Electron transfer flavoprotein-ubiquinone oxidoreductase, mitochondrial (Etfdh), Rattus norvegicus

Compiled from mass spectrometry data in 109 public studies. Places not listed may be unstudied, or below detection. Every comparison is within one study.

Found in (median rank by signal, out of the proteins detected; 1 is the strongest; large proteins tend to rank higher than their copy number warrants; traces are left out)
• left ventricle | #73 of 5400 (1 study)
• right ventricle | #78 of 3200 (2 studies, 67 to 89)
• heart ventricle | #66 of 2100 (1 study)
• heart left ventricle | #110 of 3000 (6 studies, 53 to 210)
• right atrium | #160 of 5700 (1 study)
• left atrium | #170 of 5600 (1 study)
• heart | #120 of 2100 (13 studies, middle half 93 to 140)
• cardiomyocyte-neuron co-culture | #170 of 2500 (1 study)
• liver | #200 of 3000 (14 studies, middle half 120 to 260)
• kidney tubules | #310 of 5900 (1 study)
• cardiomyocytes | #290 of 3500 (4 studies, 160 to 760)
• primary hepatocytes | #240 of 2200 (1 study)
• glomerulus | #400 of 6200 (1 study)
• R28 cells | #340 of 4200 (1 study)
• liver microtissues | #160 of 880 (1 study)
• atrial cardiomyocytes | #440 of 4400 (1 study)
• kidney | #440 of 4000 (6 studies, 190 to 570)
• lateral septum | #440 of 3800 (1 study)
• muscle | #280 of 1400 (1 study)
• neurointermediate lobe of pituitary | #640 of 7400 (2 studies, 330 to 950)
• plantaris muscle | #310 of 1100 (1 study)
• skeletal muscle | #480 of 2600 (2 studies, 360 to 610)
• Sertoli cells | #650 of 4400 (1 study)
• cerebellar white matter | #780 of 4900 (1 study)
• submandibular gland | #800 of 4700 (1 study)
• medial prefrontal cortex | #790 of 4500 (1 study)
• medial amygdala | #850 of 4500 (1 study)
• gastrocnemius muscle | #260 of 400 (1 study)
• frontal cortex | #1100 of 5800 (2 studies, 750 to 1400)
• INS-1 cells | #1000 of 5000 (1 study)
• cochlea | #640 of 2000 (1 study)
• colon | #610 of 1800 (1 study)
• spinal cord | #1100 of 5500 (4 studies, 270 to 2000)
• cerebellum molecular layer | #1100 of 5100 (1 study)
• trigeminal ganglion | #1000 of 4800 (1 study)
• spermatocytes | #980 of 4300 (1 study)
• INS-1 832/13 cells | #870 of 3200 (1 study)
• hippocampus | #1000 of 4200 (10 studies, middle half 630 to 1100)
• prostate | #960 of 3900 (1 study)
• nucleus accumbens | #1200 of 5900 (2 studies, 490 to 2000)
• spermatids | #1100 of 4200 (1 study)
• thymus | #1000 of 3800 (1 study)
• cortical neurons | #1200 of 4700 (1 study)
• INS-1E cells | #1400 of 6300 (2 studies, 960 to 1800)
• NR8383 macrophages | #640 of 1300 (1 study)
• cultured neuronal cells | #1500 of 6300 (1 study)
• primitive heart tube | #1600 of 7100 (1 study)
• testis | #1100 of 3000 (4 studies, 900 to 1200)
• neocortex | #1100 of 3300 (1 study)
• ependymal cells | #670 of 1100 (1 study)
• brain | #1100 of 3100 (8 studies, middle half 1000 to 1300)
• lung | #1500 of 5100 (3 studies, 1200 to 1600)
• biotube graft | #850 of 1600 (1 study)
• bone marrow mesenchymal stromal cells | #2000 of 7300 (1 study)
• NR8383 cells | #1400 of 3700 (2 studies, 790 to 2000)
• cardiac fibroblasts | #1300 of 2800 (1 study)
• oligodendrocyte precursor cells | #1400 of 3400 (1 study)
• ovary | #1300 of 2400 (1 study)
• spinal dorsal horn | #1100 of 1700 (1 study)
• cerebral cortex | #2000 of 3900 (1 study)
• spleen | #1600 of 2600 (1 study)
• PC12 cells | #1900 of 3600 (1 study)
• heart primordium | #3700 of 7200 (1 study)

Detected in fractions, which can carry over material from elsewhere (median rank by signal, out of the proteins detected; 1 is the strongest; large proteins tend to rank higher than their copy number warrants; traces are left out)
• right ventricle, mitochondria | #35 of 2500 (1 study)
• heart, mitochondria | #32 of 790 (1 study)
• liver, microsomes | #200 of 5400 (1 study)
• L6 myoblasts, membranes | #210 of 6200 (1 study)
• cardiomyocytes, membranes and myofilaments | #120 of 1500 (1 study)
• kidney, mitochondria | #140 of 810 (1 study)
• frontal cortex, synaptosomes | #420 of 6700 (1 study)
• hippocampus, synaptoneurosomes | #370 of 3800 (1 study)
• prefrontal cortex, synaptosomes | #360 of 1800 (1 study)
• hippocampus, synaptosomes | #410 of 2100 (1 study)
• INS-1E cells, membranes | #1200 of 9300 (1 study)
• striatum, membranes | #640 of 2400 (1 study)

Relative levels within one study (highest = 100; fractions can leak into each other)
• right ventricle 100, left ventricle 87, left atrium 27, right atrium 24
• heart 100, liver 49, skeletal muscle 24, kidney 19, down to spleen 2
• kidney 100, skeletal muscle 70, testis 33, lung 21
• liver 100, kidney 50, brain 20, testis 18
• tumor cell spheroids 100, microvascular fragment spheroids 58, angiotumoroids 13
• fractions of INS-1E cells: membranes 100, whole 66, nucleus 24, cytoplasm 2

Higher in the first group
• membrane-enriched fraction of rat L6 myoblast cell line differentiated into myotubes | 3 days of differentiation vs undifferentiated myoblasts | 1.5-fold (n=3)
• membrane-enriched fraction of rat L6 myoblast cell line differentiated into myotubes | 7-day myotubes vs undifferentiated myoblasts | 1.7-fold (n=3)

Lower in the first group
• angiotumoroids of primary rat breast tumor cells co-cultured with adipose-derived microvascular fragments in low-attachment culture vs spheroids of primary rat breast tumor cells grown in low-attachment culture | angiotumoroid (tumor cells plus microvascular fragments) vs tumor cell spheroid | 8-fold (n=4)
• angiotumoroids of primary rat breast tumor cells co-cultured with adipose-derived microvascular fragments in low-attachment culture vs spheroids of rat adipose-derived microvascular fragments grown in low-attachment culture | angiotumoroid (tumor cells plus microvascular fragments) vs microvascular fragment spheroid | 4.5-fold (n=4)

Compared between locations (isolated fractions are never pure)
• Rattus norvegicus | brain vs liver | 4.9-fold lower (n=3)
• Rattus norvegicus | cardiac fibroblasts vs cardiomyocytes | 6-fold lower (n=3)
• Rattus norvegicus INS-1E cells | cytoplasm vs total lysate | 52-fold lower (n=3)
• Rattus norvegicus INS-1E cells | nucleus vs total lysate | 2.9-fold lower (n=3)
• Rattus norvegicus | kidney vs lung | 10-fold higher (n=8, technical repeats)
• Rattus norvegicus | kidney vs liver | 2.1-fold lower (n=3)
• Rattus norvegicus | tubules vs glomeruli, after ex vivo perifusion | 1.7-fold higher (n=3)
• heart tissue of rats | left atrium vs left ventricle | 3.2-fold lower (n=3)
• Rattus norvegicus | liver vs brain | 8.3-fold higher (n=8, technical repeats)
• Rattus norvegicus | lung vs kidney | 5.2-fold lower (n=4)
• heart tissue of rats | right atrium vs right ventricle | 3.8-fold lower (n=3)
• Rattus norvegicus | skeletal muscle vs heart | 3.5-fold lower (n=8, technical repeats)
• Rattus norvegicus | testis vs liver, both fresh frozen | 4.5-fold lower (n=4)
• Rattus norvegicus | testis vs kidney | 3-fold lower (n=4)
• Rattus norvegicus | testis vs liver | 5.1-fold lower (n=3)